**Oryza sativa CINV1 – Cytosolic invertase 1 [Q69T31]**

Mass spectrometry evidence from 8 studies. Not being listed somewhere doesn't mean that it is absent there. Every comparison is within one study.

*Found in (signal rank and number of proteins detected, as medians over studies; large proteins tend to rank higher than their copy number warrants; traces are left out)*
shoot (Oryza sativa with Rhizoctonia solani) | #970 of 4300 (1 study)
shoot | #1000 of 4300 (1 study)
leaf (Oryza sativa with Magnaporthe oryzae) | #880 of 2300 (1 study)
anther | #920 of 1700 (1 study)
leaf | #2000 of 7500 (5 studies, 1200 to 7000)
seedling | #1600 of 4200 (1 study)

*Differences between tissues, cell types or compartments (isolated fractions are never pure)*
Oryza sativa | seed vs leaf | 15× lower (n=3)